EXPA15 (Expansin-A15) in Arabidopsis thaliana [O80622]

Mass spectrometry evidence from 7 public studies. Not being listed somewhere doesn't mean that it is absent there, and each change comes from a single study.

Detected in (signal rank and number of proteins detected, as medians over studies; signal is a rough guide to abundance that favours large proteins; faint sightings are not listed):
- seed — rank 1200 of 7800 (1 study)
- root — rank 1700 of 6600 (5 studies, 570 to 2700)
- shoot — rank 3500 of 6100 (2 studies, 3400 to 3600)

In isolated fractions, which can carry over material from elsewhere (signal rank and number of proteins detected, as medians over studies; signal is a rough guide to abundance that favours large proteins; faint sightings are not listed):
- seed, monosomes — rank 1300 of 6300 (1 study)

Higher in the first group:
- Cvi-0 vs Col-0, imbibed seeds, monosomal fraction [seeds of Arabidopsis thaliana accession Cvi-0 vs seeds of Arabidopsis thaliana accession Col-0]: 3.2-fold (n=3)